ABC transporter (TCDM_02008), Trypanosoma cruzi

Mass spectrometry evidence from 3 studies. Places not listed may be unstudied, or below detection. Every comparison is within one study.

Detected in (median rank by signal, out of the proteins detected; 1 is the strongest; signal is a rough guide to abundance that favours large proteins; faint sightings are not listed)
cultured cells (Trypanosoma cruzi with Rattus norvegicus)  #850 of 3100 (1 study)
cultured cells  #1200 of 3200 (3 studies, 1100 to 1300)

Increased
metacyclic trypomastigotes vs epimastigotes — Trypanosoma cruzi Sylvio X10 metacyclic trypomastigotes purified from culture vs Trypanosoma cruzi Sylvio X10 epimastigotes from axenic culture — 1.6-fold (n=4)
amastigotes vs epimastigotes — Trypanosoma cruzi Sylvio X10 amastigotes purified from infected H9-C2 cardiomyocyte cultures vs Trypanosoma cruzi Sylvio X10 epimastigotes from axenic culture — 1.4-fold (n=4)
cell-derived trypomastigotes vs epimastigotes — Trypanosoma cruzi Sylvio X10 cell culture-derived trypomastigotes from infected H9-C2 cardiomyocyte cultures vs Trypanosoma cruzi Sylvio X10 epimastigotes from axenic culture — 1.6-fold (n=4)